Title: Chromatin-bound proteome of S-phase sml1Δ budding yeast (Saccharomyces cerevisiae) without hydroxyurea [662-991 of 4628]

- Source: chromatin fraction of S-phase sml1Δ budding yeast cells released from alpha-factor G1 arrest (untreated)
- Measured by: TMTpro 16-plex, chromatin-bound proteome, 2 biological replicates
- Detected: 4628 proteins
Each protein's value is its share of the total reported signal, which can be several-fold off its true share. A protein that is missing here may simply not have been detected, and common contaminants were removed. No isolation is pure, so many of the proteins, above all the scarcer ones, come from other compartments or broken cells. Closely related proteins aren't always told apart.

- T-complex protein 1 subunit gamma (CCT3); 390 ppm, usual location: cytoplasm
- Aldehyde dehydrogenase 5, mitochondrial (ALD5); 390 ppm, usual location: mitochondrion
- DNA primase large subunit (PRI2); 390 ppm
- SWI/SNF chromatin-remodeling complex subunit SNF5 (SNF5); 380 ppm, usual location: nucleus
- Histone H2B.2 (HTB2); 380 ppm, usual location: nucleus and chromosome
- Peroxisomal targeting signal receptor (PEX5); 380 ppm, usual location: cytoplasm and cytosol
- IML2-like protein YKR018C (YKR018C); 380 ppm, usual location: cytoplasm and nucleus
- DNA damage checkpoint protein LCD1 (LCD1); 380 ppm, usual location: cytoplasm and nucleus
- Protein SAN1 (SAN1); 380 ppm
- Mediator of RNA polymerase II transcription subunit 15 (GAL11); 380 ppm, usual location: nucleus
- Stress response protein NST1 (NST1); 380 ppm, usual location: cytoplasm
- Low specificity L-threonine aldolase (GLY1); 380 ppm
- Exodeoxyribonuclease 1 (EXO1); 380 ppm, usual location: nucleus
- Protein PDC2 (PDC2); 380 ppm
- Dihydroxy-acid dehydratase, mitochondrial (ILV3); 380 ppm, usual location: mitochondrion
- Signal recognition particle subunit SRP54 (SRP54); 380 ppm, usual location: cytoplasm and endoplasmic reticulum
- Protein SPT21 (SPT21); 380 ppm
- High temperature lethal protein 1 (HTL1); 380 ppm, usual location: nucleus
- Sodium/potassium exporting P-type ATPase 2 (ENA2); 380 ppm, usual location: cell membrane
- Cell division control protein 53 (CDC53); 380 ppm, usual location: cytoplasm and nucleus
- Congo red hypersensitive protein 1 (CRH1); 380 ppm, usual location: secreted and cell wall
- Phospholipase D1 (SPO14); 380 ppm
- Kinetochore protein SLK19 (SLK19); 380 ppm, usual location: chromosome and centromere
- Large subunit GTPase 1 (LSG1); 380 ppm, usual location: cytoplasm
- tRNA (uracil(54)-C(5))-methyltransferase (TRM2); 380 ppm
- Histone acetyltransferase SAS3 (SAS3); 380 ppm, usual location: nucleus
- Ino eighty subunit 2 (IES2); 370 ppm, usual location: nucleus
- DNA endonuclease SAE2 (SAE2); 370 ppm, usual location: cytoplasm and nucleus
- Serine/threonine-protein kinase BUR1 (SGV1); 370 ppm, usual location: nucleus
- Dihydrolipoyl dehydrogenase, mitochondrial (LPD1); 370 ppm, usual location: mitochondrion
- Chitin synthase 3 (CHS3); 370 ppm, usual location: cell membrane and bud neck
- Seventh homolog of septin 1 (SHS1); 370 ppm, usual location: membrane and bud neck
- Pre-mRNA-splicing factor 6 (PRP6); 370 ppm, usual location: nucleus
- Pre-rRNA-processing protein PNO1 (PNO1); 370 ppm, usual location: cytoplasm and nucleus
- Actin-like protein ARP6 (ARP6); 370 ppm, usual location: cytoplasm and nucleus
- BEM1-interacting protein 2 (BOI2); 370 ppm, usual location: bud and bud neck
- Ribonucleoside-diphosphate reductase small chain 1 (RNR2); 370 ppm, usual location: nucleus
- E3 ubiquitin-protein ligase SNT2 (SNT2); 370 ppm, usual location: cytoplasm and nucleus
- Large ribosomal subunit protein eL37B (RPL37B); 370 ppm, usual location: cytoplasm
- Sterol esterase TGL1 (TGL1); 370 ppm, usual location: lipid droplet and membrane
- Protein SPT10 (SPT10); 370 ppm
- E3 ubiquitin-protein ligase RSP5 (RSP5); 370 ppm, usual location: cytoplasm and nucleus
- NAD-dependent malic enzyme, mitochondrial (MAE1); 370 ppm, usual location: mitochondrion
- Superkiller protein 3 (SKI3); 370 ppm, usual location: cytoplasm and nucleus
- Mitochondrial import receptor subunit TOM70 (TOM70); 370 ppm, usual location: mitochondrion
- Sister chromatid cohesion protein 2 (SCC2); 360 ppm, usual location: nucleus and chromosome
- Exocyst complex component SEC6 (SEC6); 360 ppm, usual location: cytoplasm
- S-adenosyl-L-methionine-dependent tRNA 4-demethylwyosine synthase (TYW1); 360 ppm, usual location: endoplasmic reticulum
- Exocyst complex component SEC3 (SEC3); 360 ppm
- Nucleoporin NUP53 (NUP53); 360 ppm, usual location: nucleus and nuclear pore complex
- External NADH-ubiquinone oxidoreductase 1, mitochondrial (NDE1); 360 ppm, usual location: mitochondrion
- 26S proteasome regulatory subunit RPN9 (RPN9); 360 ppm
- Phospho-2-dehydro-3-deoxyheptonate aldolase, tyrosine-inhibited (ARO4); 360 ppm
- Elongator complex protein 1 (IKI3); 360 ppm, usual location: cytoplasm and nucleus
- Low-affinity glucose transporter HXT4 (HXT4); 360 ppm, usual location: cell membrane
- Origin recognition complex subunit 2 (ORC2); 360 ppm, usual location: nucleus
- Small ribosomal subunit protein eS1A (RPS1A); 360 ppm, usual location: cytoplasm
- NAD-dependent protein deacetylase HST1 (HST1); 360 ppm, usual location: nucleus
- Ribosome-interacting GTPase 2 (RBG2); 360 ppm, usual location: cytoplasm
- Small ribosomal subunit protein eS19A (RPS19A); 360 ppm, usual location: cytoplasm
- Translationally-controlled tumor protein homolog (TMA19); 360 ppm, usual location: cytoplasm and cytoskeleton
- Negative growth regulatory protein NGR1 (NGR1); 360 ppm
- Halotolerance protein 9 (HAL9); 360 ppm, usual location: cytoplasm and nucleus
- SAGA complex subunit SPT20 (SPT20); 360 ppm, usual location: nucleus
- Protein TMA23 (TMA23); 360 ppm, usual location: nucleus and nucleolus
- Regulator of Ty1 transposition protein 107 (RTT107); 360 ppm, usual location: nucleus
- Ribosome biogenesis protein YTM1 (YTM1); 360 ppm, usual location: nucleus and nucleolus
- Transcription regulatory protein SNF12 (SNF12); 360 ppm, usual location: nucleus
- Serine/threonine-protein phosphatase 4 regulatory subunit 3 (PSY2); 360 ppm, usual location: nucleus
- Branched-chain-amino-acid aminotransferase, mitochondrial (BAT1); 360 ppm, usual location: mitochondrion
- Nuclear cap-binding protein complex subunit 1 (STO1); 360 ppm, usual location: nucleus and cytoplasm
- Large ribosomal subunit protein eL34B (RPL34B); 360 ppm, usual location: cytoplasm
- NuA3 HAT complex component PDP3 (PDP3); 360 ppm, usual location: nucleus and cytoplasm
- U3 small nucleolar ribonucleoprotein protein LCP5 (LCP5); 360 ppm, usual location: nucleus and nucleolus
- Replication factor C subunit 3 (RFC3); 360 ppm, usual location: nucleus
- Glucokinase-1 (GLK1); 360 ppm
- 26S proteasome regulatory subunit RPN5 (RPN5); 350 ppm
- Inhibitory regulator protein IRA1 (IRA1); 350 ppm, usual location: cytoplasm
- Siderophore iron transporter ENB1 (ENB1); 350 ppm, usual location: endosome membrane
- Origin recognition complex subunit 4 (ORC4); 350 ppm, usual location: nucleus
- Prolyl 3,4-dihydroxylase TPA1 (TPA1); 350 ppm, usual location: nucleus
- Nuclear and cytoplasmic polyadenylated RNA-binding protein PUB1 (PUB1); 350 ppm, usual location: cytoplasm and nucleus
- DNA-directed RNA polymerase III subunit RPC6 (RPC34); 350 ppm, usual location: nucleus
- T-complex protein 1 subunit alpha (TCP1); 350 ppm, usual location: cytoplasm
- Protein MAK16 (MAK16); 350 ppm, usual location: nucleus
- ADP-ribosylation factor 1 (ARF1); 350 ppm, usual location: Golgi
- Oxysterol-binding protein homolog 4 (KES1); 350 ppm, usual location: cytoplasm and Golgi
- DNA-directed RNA polymerase I subunit RPA43 (RPA43); 350 ppm, usual location: nucleus and nucleolus
- Nuclear mRNA export protein SAC3 (SAC3); 350 ppm, usual location: nucleus
- Low-affinity glucose transporter HXT3 (HXT3); 350 ppm, usual location: membrane
- SWR1-complex protein 5 (SWC5); 350 ppm, usual location: nucleus
- Protein SRL2 (SRL2); 350 ppm, usual location: cytoplasm and nucleus
- 1,3-beta-glucanosyltransferase GAS1 (GAS1); 350 ppm, usual location: cell membrane and secreted
- Protein BMH2 (BMH2); 350 ppm, usual location: cytoplasm and nucleus
- AP-2 complex subunit mu (APM4); 350 ppm, usual location: membrane and clathrin-coated pit
- Inhibitory regulator protein IRA2 (IRA2); 350 ppm, usual location: cytoplasm
- NAD-dependent histone deacetylase SIR2 (SIR2); 350 ppm, usual location: nucleus and nucleolus
- GTPase-activating protein BEM3 (BEM3); 350 ppm, usual location: cytoplasm
- DNA repair and recombination protein RAD54 (RAD54); 350 ppm, usual location: nucleus
- 25S rRNA (cytosine(2278)-C(5))-methyltransferase (RCM1); 350 ppm, usual location: nucleus and nucleolus
- Sterol uptake control protein 2 (UPC2); 350 ppm, usual location: nucleus
- Non-histone chromosomal protein 6B (NHP6B); 340 ppm, usual location: nucleus and chromosome
- UTP--glucose-1-phosphate uridylyltransferase (UGP1); 340 ppm
- Putative transcriptional activator MSA2 (MSA2); 340 ppm
- tRNA (34-2'-O)-methyltransferase regulator RTT10 (RTT10); 340 ppm, usual location: cytoplasm and endosome
- Mitochondrial GTP/GDP carrier protein 1 (GGC1); 340 ppm, usual location: mitochondrion
- Transcription factor-like protein EUC1 (EUC1); 340 ppm, usual location: chromosome
- Uracil catabolism protein 2 (URC2); 340 ppm, usual location: cytoplasm and nucleus
- Kinetochore protein NUF2 (NUF2); 340 ppm, usual location: nucleus and chromosome
- BEM1-interacting protein 1 (BOI1); 340 ppm, usual location: bud and bud neck
- Protein NRD1 (NRD1); 340 ppm, usual location: nucleus
- Histidine--tRNA ligase, mitochondrial (HTS1); 340 ppm, usual location: cytoplasm and mitochondrion
- Importin beta SMX1 (SXM1); 340 ppm, usual location: cytoplasm and nucleus
- Protein PXR1 (PXR1); 340 ppm, usual location: nucleus and nucleolus
- DNA replication fork-blocking protein FOB1 (FOB1); 340 ppm, usual location: nucleus and nucleolus
- Pro-apoptotic serine protease NMA111 (NMA111); 340 ppm, usual location: nucleus
- Reduced viability upon starvation protein 161 (RVS161); 340 ppm, usual location: cytoplasm and cytoskeleton
- Replication factor C subunit 2 (RFC2); 340 ppm, usual location: nucleus
- Nucleoporin NUP159 (NUP159); 340 ppm, usual location: nucleus and nuclear pore complex
- Serine/threonine-protein kinase PKH3 (PKH3); 340 ppm
- Pre-mRNA-splicing factor SNU114 (SNU114); 340 ppm, usual location: nucleus
- Phenylalanine--tRNA ligase beta subunit (FRS1); 340 ppm, usual location: cytoplasm
- Transcription factor tau 60 kDa subunit (TFC8); 340 ppm, usual location: nucleus
- Protein SPP41 (SPP41); 340 ppm, usual location: nucleus
- Fumarate hydratase, mitochondrial (FUM1); 340 ppm, usual location: mitochondrion and cytoplasm
- T-complex protein 1 subunit epsilon (CCT5); 340 ppm, usual location: cytoplasm
- THO complex subunit MFT1 (MFT1); 340 ppm, usual location: nucleus
- Protein STE5 (STE5); 340 ppm, usual location: cytoplasm
- RNA polymerase-associated protein LEO1 (LEO1); 330 ppm, usual location: nucleus and nucleoplasm
- Translation machinery-associated protein 46 (TMA46); 330 ppm, usual location: cytoplasm
- Eukaryotic translation initiation factor 3 subunit I (TIF34); 330 ppm, usual location: cytoplasm
- Glucose-6-phosphate 1-dehydrogenase (ZWF1); 330 ppm
- Anaphase-promoting complex subunit 1 (APC1); 330 ppm, usual location: nucleus and cytoplasm
- DNA polymerase epsilon subunit B (DPB2); 330 ppm, usual location: cytoplasm and nucleus
- Transcriptional regulatory protein UME1 (UME1); 330 ppm, usual location: cytoplasm and nucleus
- Argininosuccinate synthase (ARG1); 330 ppm, usual location: cytoplasm
- Dolichyl-phosphate-mannose--protein mannosyltransferase 4 (PMT4); 330 ppm, usual location: endoplasmic reticulum
- Glutamine synthetase (GLN1); 330 ppm, usual location: cytoplasm
- Intracellular protein transport protein USO1 (USO1); 330 ppm, usual location: cytoplasm and cytoskeleton
- Serine hydroxymethyltransferase, mitochondrial (SHM1); 330 ppm, usual location: mitochondrion
- Pre-mRNA-splicing factor PRP21 (PRP21); 330 ppm, usual location: nucleus
- Large ribosomal subunit protein eL36B (RPL36B); 330 ppm, usual location: cytoplasm
- E4 ubiquitin-protein ligase UFD2 (UFD2); 330 ppm, usual location: cytoplasm and nucleus
- Fimbrin (SAC6); 330 ppm
- Serine/threonine-protein kinase YPK1 (YPK1); 330 ppm, usual location: cytoplasm and cell membrane
- Eukaryotic translation initiation factor 4B (TIF3); 330 ppm
- Aspartokinase (HOM3); 330 ppm
- Cell division control protein 12 (CDC12); 330 ppm, usual location: membrane and bud neck
- T-complex protein 1 subunit eta (CCT7); 330 ppm, usual location: cytoplasm
- Protein LTV1 (LTV1); 330 ppm, usual location: nucleus and cytoplasm
- Coatomer subunit beta' (SEC27); 330 ppm, usual location: cytoplasm and Golgi
- NADPH--cytochrome P450 reductase (NCP1); 330 ppm, usual location: endoplasmic reticulum and mitochondrion
- Protein NUD1 (NUD1); 330 ppm, usual location: cytoplasm and cytoskeleton
- Nucleoporin NUP60 (NUP60); 320 ppm, usual location: nucleus and nuclear pore complex
- Adenylosuccinate lyase (ADE13); 320 ppm
- m7GpppN-mRNA hydrolase (DCP2); 320 ppm, usual location: cytoplasm and p-body
- Nucleolar complex-associated protein 3 (NOC3); 320 ppm, usual location: nucleus and nucleolus
- 26S proteasome regulatory subunit 7 homolog (RPT1); 320 ppm, usual location: cytoplasm and nucleus
- Peptidyl-prolyl cis-trans isomerase (CPR1); 320 ppm, usual location: cytoplasm and nucleus
- Target of rapamycin complex 1 subunit TCO89 (TCO89); 320 ppm, usual location: cell membrane and vacuole
- 60S ribosome subunit biogenesis protein NOP8 (NOP8); 320 ppm, usual location: nucleus and nucleolus
- SWI/SNF global transcription activator complex subunit SWP82 (SWP82); 320 ppm, usual location: nucleus
- Uncharacterized protein YNL050C (YNL050C); 320 ppm
- Ribonucleoside-diphosphate reductase large chain 1 (RNR1); 320 ppm, usual location: cytoplasm
- U1 small nuclear ribonucleoprotein component PRP42 (PRP42); 320 ppm, usual location: nucleus
- Ubiquitin carboxyl-terminal hydrolase 8 (UBP8); 320 ppm, usual location: nucleus
- Multisite-specific tRNA:(cytosine-C(5))-methyltransferase (NCL1); 320 ppm, usual location: nucleus and nucleolus
- Ran GTPase-activating protein 1 (RNA1); 320 ppm, usual location: cytoplasm
- Oleate-activated transcription factor 1 (OAF1); 320 ppm, usual location: nucleus
- Tyrosine--tRNA ligase, cytoplasmic (TYS1); 320 ppm, usual location: cytoplasm and nucleus
- Small ribosomal subunit protein eS26A (RPS26A); 320 ppm, usual location: cytoplasm
- Eisosome protein SEG1 (SEG1); 320 ppm, usual location: cell membrane
- Phospholipid-transporting ATPase DNF1 (DNF1); 320 ppm, usual location: cell membrane and endosome membrane
- Cell division control protein 31 (CDC31); 320 ppm, usual location: nucleus and cytoplasm
- Carnitine O-acetyltransferase YAT2 (YAT2); 320 ppm, usual location: cytoplasm
- Myosin light chain 1 (MLC1); 320 ppm, usual location: bud neck and bud tip
- Exocyst complex component SEC15 (SEC15); 320 ppm, usual location: cytoplasm and cell membrane
- 1-phosphatidylinositol 3-phosphate 5-kinase FAB1 (FAB1); 320 ppm, usual location: vacuole and endosome membrane
- Asparagine--tRNA ligase, cytoplasmic (DED81); 320 ppm, usual location: cytoplasm and cytosol
- Structure-specific endonuclease subunit SLX4 (SLX4); 320 ppm, usual location: nucleus and cytoplasm
- Potassium-activated aldehyde dehydrogenase, mitochondrial (ALD4); 310 ppm, usual location: mitochondrion
- Eukaryotic translation initiation factor 5A-1 (HYP2); 310 ppm, usual location: cytoplasm
- Replication factor C subunit 4 (RFC4); 310 ppm, usual location: nucleus
- Suppressor protein SRP40 (SRP40); 310 ppm
- Protein YRO2 (YRO2); 310 ppm, usual location: membrane
- Urea amidolyase (DUR1,2); 310 ppm
- GLC7-interacting protein 3 (GIP3); 310 ppm, usual location: cytoplasm and endoplasmic reticulum
- Homoserine dehydrogenase (HOM6); 310 ppm
- Protein CMS1 (CMS1); 310 ppm, usual location: nucleus
- Uncharacterized protein YCR016W (YCR016W); 310 ppm
- Synaptonemal complex protein ZIP1 (ZIP1); 310 ppm, usual location: nucleus and chromosome
- Transcription factor tau 55 kDa subunit (TFC7); 310 ppm, usual location: nucleus
- Heat shock protein 78, mitochondrial (HSP78); 310 ppm, usual location: mitochondrion
- DNA-directed RNA polymerases I, II, and III subunit RPABC1 (RPB5); 310 ppm, usual location: nucleus
- Protein SOK2 (SOK2); 310 ppm, usual location: nucleus
- Uncharacterized protein RSN1 (RSN1); 310 ppm, usual location: membrane
- Isocitrate dehydrogenase [NAD] subunit 1, mitochondrial (IDH1); 310 ppm, usual location: mitochondrion
- HDA1 complex subunit 3 (HDA3); 310 ppm, usual location: nucleus
- SRP-independent targeting protein 3 (PHO88); 310 ppm, usual location: endoplasmic reticulum and mitochondrion
- Pre-mRNA-splicing factor CLF1 (CLF1); 310 ppm, usual location: nucleus
- Bifunctional purine biosynthesis protein ADE16 (ADE16); 310 ppm, usual location: cytoplasm and cytosol
- Exosome complex exonuclease DIS3 (DIS3); 310 ppm, usual location: cytoplasm and mitochondrion
- Cell division control protein 10 (CDC10); 310 ppm, usual location: membrane and bud neck
- Uncharacterized transcriptional regulatory protein YLL054C (YLL054C); 310 ppm, usual location: nucleus
- Small ribosomal subunit protein uS4m (NAM9); 310 ppm, usual location: mitochondrion
- Rab GDP-dissociation inhibitor (GDI1); 310 ppm, usual location: cytoplasm
- Putative RNA-binding protein involved in heterochromatin assembly (NRP1); 310 ppm, usual location: chromosome and nucleus
- Membrane-anchored lipid-binding protein SIP3 (SIP3); 310 ppm, usual location: endoplasmic reticulum
- Ribosomal RNA small subunit methyltransferase NEP1 (EMG1); 310 ppm, usual location: nucleus and nucleolus
- Saccharopine dehydrogenase [NADP(+), L-glutamate-forming] (LYS9); 310 ppm
- Actin cytoskeleton-regulatory complex protein SLA1 (SLA1); 310 ppm, usual location: nucleus and cell membrane
- Homoaconitase, mitochondrial (LYS4); 310 ppm, usual location: mitochondrion
- DNA mismatch repair protein MSH3 (MSH3); 310 ppm, usual location: nucleus
- Nucleosome assembly protein (NAP1); 310 ppm, usual location: cytoplasm and nucleus
- A-factor-processing enzyme (STE23); 310 ppm, usual location: membrane
- Origin recognition complex subunit 5 (ORC5); 310 ppm, usual location: nucleus
- V-type proton ATPase subunit d (VMA6); 310 ppm, usual location: vacuole
- Nucleoporin NUP120 (NUP120); 310 ppm, usual location: nucleus and nuclear pore complex
- Pre-mRNA-splicing factor SYF1 (SYF1); 310 ppm, usual location: nucleus
- Periodic tryptophan protein 1 (PWP1); 310 ppm
- Adenylyltransferase and sulfurtransferase UBA4 (UBA4); 310 ppm, usual location: cytoplasm and cytosol
- Oleate activated transcription factor 3 (OAF3); 310 ppm, usual location: cytoplasm and nucleus
- General transcription and DNA repair factor IIH helicase/translocase subunit XPB/SSL2 (SSL2); 300 ppm, usual location: nucleus
- Homoisocitrate dehydrogenase, mitochondrial (LYS12); 300 ppm, usual location: mitochondrion
- Protein ROD1 (ROD1); 300 ppm, usual location: membrane
- Endoribonuclease YSH1 (YSH1); 300 ppm, usual location: nucleus
- Nucleoporin NUP85 (NUP85); 300 ppm, usual location: nucleus and nuclear pore complex
- SAGA complex subunit ADA2 (ADA2); 300 ppm, usual location: nucleus
- Alcohol dehydrogenase 3, mitochondrial (ADH3); 300 ppm, usual location: mitochondrion
- Ribosome biogenesis protein BRX1 (BRX1); 300 ppm, usual location: nucleus and nucleolus
- tRNA (guanosine(18)-2'-O)-methyltransferase (TRM3); 300 ppm, usual location: cytoplasm
- Protein translocation protein SEC63 (SEC63); 300 ppm, usual location: endoplasmic reticulum and nucleus
- ATP-dependent RNA helicase MAK5 (MAK5); 300 ppm, usual location: nucleus and nucleolus
- Protein DOM34 (DOM34); 300 ppm, usual location: cytoplasm
- SET domain-containing protein 3 (SET3); 300 ppm
- Vacuolar membrane protein PEP3 (PEP3); 300 ppm, usual location: vacuole
- Tubulin alpha-3 chain (TUB3); 300 ppm, usual location: cytoplasm and cytoskeleton
- Mediator of RNA polymerase II transcription subunit 14 (RGR1); 300 ppm, usual location: nucleus
- Saccharolysin (PRD1); 300 ppm, usual location: cytoplasm
- DNA repair and recombination protein RAD26 (RAD26); 300 ppm, usual location: nucleus
- Dimethyladenosine transferase (DIM1); 300 ppm, usual location: cytoplasm and nucleus
- rRNA-processing protein FCF2 (FCF2); 300 ppm, usual location: nucleus and nucleolus
- Inner kinetochore subunit MIF2 (MIF2); 300 ppm, usual location: nucleus and chromosome
- Down-regulator of invasive growth 1 (DIG1); 300 ppm, usual location: nucleus
- DNA-directed RNA polymerases I, II, and III subunit RPABC2 (RPO26); 300 ppm, usual location: cytoplasm and nucleus
- Assembly chaperone of RPL4 (ACL4); 300 ppm, usual location: cytoplasm and nucleus
- T-complex protein 1 subunit zeta (CCT6); 300 ppm, usual location: cytoplasm
- S-adenosylmethionine synthase 2 (SAM2); 300 ppm
- J domain-containing protein APJ1 (APJ1); 300 ppm, usual location: cytoplasm and nucleus
- Exocyst complex component SEC8 (SEC8); 300 ppm, usual location: cytoplasm and cell membrane
- Probable ATP-dependent RNA helicase DHR2 (DHR2); 300 ppm, usual location: nucleus and nucleolus
- Polyol phosphate phosphatase PYP1 (PYP1); 300 ppm, usual location: cytoplasm and nucleus
- Inorganic pyrophosphatase (IPP1); 300 ppm, usual location: cytoplasm
- Myosin-1 (MYO1); 300 ppm
- Uncharacterized transcriptional regulatory protein TBS1 (TBS1); 300 ppm, usual location: nucleus and mitochondrion
- Importin subunit beta-1 (KAP95); 290 ppm, usual location: cytoplasm and nucleus
- SAGA complex subunit SPT8 (SPT8); 290 ppm, usual location: nucleus
- Kelch repeat-containing protein 1 (KEL1); 290 ppm
- CCR4-Not complex 3'-5'-exoribonuclease subunit Ccr4 (CCR4); 290 ppm, usual location: cytoplasm and nucleus
- Choline-phosphate cytidylyltransferase (PCT1); 290 ppm, usual location: membrane
- Glycerophosphocholine phosphodiesterase GDE1 (GDE1); 290 ppm, usual location: cytoplasm
- Nucleoporin ASM4 (ASM4); 290 ppm, usual location: nucleus and nuclear pore complex
- Arginine metabolism regulation protein II (ARG81); 290 ppm, usual location: cytoplasm and nucleus
- Transaldolase (TAL1); 290 ppm
- Ino eighty subunit 3 (IES3); 290 ppm, usual location: nucleus
- Pre-mRNA-splicing factor ATP-dependent RNA helicase-like protein PRP2 (PRP2); 290 ppm, usual location: nucleus
- Crossover junction endonuclease MMS4 (MMS4); 290 ppm, usual location: nucleus
- Putative methyltransferase YGR283C (YGR283C); 290 ppm, usual location: nucleus and nucleolus
- UBP3-associated protein BRE5 (BRE5); 290 ppm
- SAGA complex/transcription factor TFIID complex subunit TAF9 (TAF9); 290 ppm, usual location: nucleus
- Spindle pole component 29 (SPC29); 290 ppm, usual location: nucleus and cytoplasm
- Ribosome biogenesis protein TSR1 (TSR1); 290 ppm, usual location: cytoplasm and nucleus
- Eisosome protein SEG2 (SEG2); 290 ppm, usual location: cell membrane
- ATP-dependent RNA helicase DHH1 (DHH1); 290 ppm, usual location: cytoplasm and p-body
- Pre-mRNA-processing factor 19 (PRP19); 290 ppm, usual location: nucleus
- Chitin synthase regulator SKT5 (SKT5); 290 ppm, usual location: cell membrane
- Origin recognition complex subunit 6 (ORC6); 290 ppm, usual location: nucleus
- AMP deaminase (AMD1); 290 ppm
- Alanine/arginine aminopeptidase (AAP1); 290 ppm
- RNA polymerase I-specific transcription initiation factor RRN11 (RRN11); 290 ppm, usual location: nucleus and nucleolus
- Upstream activation factor subunit UAF30 (UAF30); 290 ppm, usual location: nucleus and nucleolus
- Mitotic check point protein BFA1 (BFA1); 290 ppm, usual location: cytoplasm and cytoskeleton
- Eukaryotic translation initiation factor 5 (TIF5); 290 ppm
- Poly(A) RNA polymerase protein 2 (PAP2); 290 ppm, usual location: nucleus
- Serine/threonine-protein kinase YPK3 (YPK3); 290 ppm, usual location: cytoplasm
- tRNA (guanine(26)-N(2))-dimethyltransferase, mitochondrial (TRM1); 290 ppm, usual location: mitochondrion and nucleus
- Partitioning protein REP1 (REP1); 290 ppm, usual location: nucleus
- Long-chain-fatty-acid--CoA ligase 3 (FAA3); 290 ppm, usual location: cell membrane
- Transcriptional regulatory protein DOT6 (DOT6); 290 ppm, usual location: nucleus
- Pre-rRNA-processing protein ESF2 (ESF2); 280 ppm, usual location: nucleus and nucleolus
- mRNA export factor MEX67 (MEX67); 280 ppm, usual location: nucleus and cytoplasm
- Ribose-phosphate pyrophosphokinase 3 (PRS3); 280 ppm, usual location: cytoplasm
- Signal recognition particle receptor subunit alpha homolog (SRP101); 280 ppm, usual location: endoplasmic reticulum
- Ribosome assembly protein SQT1 (SQT1); 280 ppm
- Cell division control protein 73 (CDC73); 280 ppm, usual location: nucleus and nucleoplasm
- Iron-sulfur cluster biogenesis chaperone, mitochondrial (SSQ1); 280 ppm, usual location: mitochondrion
- Pre-mRNA-splicing helicase BRR2 (BRR2); 280 ppm, usual location: nucleus
- ELMO family protein LMO1 (LMO1); 280 ppm, usual location: cytoplasm and mitochondrion
- 60S ribosomal export protein NMD3 (NMD3); 280 ppm, usual location: cytoplasm and nucleus
- Protein farnesyltransferase/geranylgeranyltransferase type-1 subunit alpha (RAM2); 280 ppm, usual location: cytoplasm
- Calcium-transporting ATPase 1 (PMR1); 280 ppm, usual location: Golgi
- Lanosterol 14-alpha demethylase CYP51 (ERG11); 280 ppm, usual location: endoplasmic reticulum
- YAP1-binding protein 2 (YBP2); 280 ppm, usual location: cytoplasm
- ATP-dependent RNA helicase DBP8 (DBP8); 280 ppm, usual location: nucleus and nucleolus
- Cell wall protein CWP1 (CWP1); 280 ppm, usual location: secreted and cell wall
- Glycerol-3-phosphate dehydrogenase [NAD(+)] 2, mitochondrial (GPD2); 280 ppm, usual location: cytoplasm and mitochondrion
- 20S-pre-rRNA D-site endonuclease NOB1 (NOB1); 280 ppm, usual location: cytoplasm and nucleus
- Bud site selection protein 3 (BUD3); 280 ppm
- Spindle assembly checkpoint component MAD1 (MAD1); 280 ppm, usual location: nucleus
- Type 2A phosphatase-associated protein 42 (TAP42); 280 ppm
- Transcription initiation factor TFIID subunit 3 (TAF3); 280 ppm, usual location: nucleus
- Pre-rRNA-processing protein FHL1 (FHL1); 280 ppm, usual location: nucleus
- Chromatin modification-related protein EAF7 (EAF7); 280 ppm, usual location: nucleus
- SIR4-interacting protein SIF2 (SIF2); 280 ppm, usual location: nucleus
- Cys-Gly metallodipeptidase DUG1 (DUG1); 280 ppm, usual location: cytoplasm and mitochondrion
- Protein MSN1 (MSN1); 280 ppm, usual location: nucleus
- Histone-lysine N-methyltransferase, H3 lysine-4 specific (SET1); 280 ppm, usual location: nucleus and chromosome
- 1-acyl-sn-glycerol-3-phosphate acyltransferase (SLC1); 280 ppm, usual location: lipid droplet
- Zinc finger protein MSN4 (MSN4); 280 ppm, usual location: cytoplasm and nucleus
- V-type proton ATPase subunit C (VMA5); 280 ppm, usual location: vacuole
- D-3-phosphoglycerate dehydrogenase 1 (SER3); 280 ppm
- Nonsense-mediated mRNA decay factor EBS1 (EBS1); 280 ppm, usual location: nucleus and chromosome
- DNA-directed RNA polymerase II subunit RPB11 (RPB11); 280 ppm, usual location: nucleus
- Ubiquitin-like-specific protease 2 (ULP2); 280 ppm
- ATP-dependent bile acid permease (YBT1); 280 ppm, usual location: vacuole
- Protein virilizer (VIR1); 280 ppm, usual location: cytoplasm and nucleus
- Proline utilization trans-activator (PUT3); 280 ppm, usual location: nucleus
- Eukaryotic translation initiation factor 2A (YGR054W); 280 ppm
- Protein NBA1 (NBA1); 280 ppm, usual location: bud neck and cytoplasm
- Peptidyl-prolyl cis-trans isomerase CPR6 (CPR6); 280 ppm, usual location: cytoplasm